**Cytochrome c oxidase subunit 5A, mitochondrial (LOC100361008), Rattus norvegicus [A0A8I6A0L0]**

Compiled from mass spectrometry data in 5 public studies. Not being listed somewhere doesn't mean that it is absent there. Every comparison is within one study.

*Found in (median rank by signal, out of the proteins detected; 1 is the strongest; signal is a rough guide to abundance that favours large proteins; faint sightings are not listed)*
  bone marrow mesenchymal stromal cells  #550 of 7300 (1 study)
  kidney  #2200 of 5100 (3 studies, 180 to 2800)
  testis  #2100 of 4400 (2 studies, 650 to 3500)
  heart left ventricle  #1900 of 3300 (1 study)
  skeletal muscle  #2400 of 3400 (1 study)

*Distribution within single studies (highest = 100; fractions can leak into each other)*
  kidney 100, skeletal muscle 68, testis 45

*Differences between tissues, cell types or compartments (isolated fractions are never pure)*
  kidney vs liver, in Rattus norvegicus: 1.7x higher (n=3)
  testis vs kidney, in Rattus norvegicus: 2.1x lower (n=4)
  testis vs liver, in Rattus norvegicus: 2.2x lower (n=3)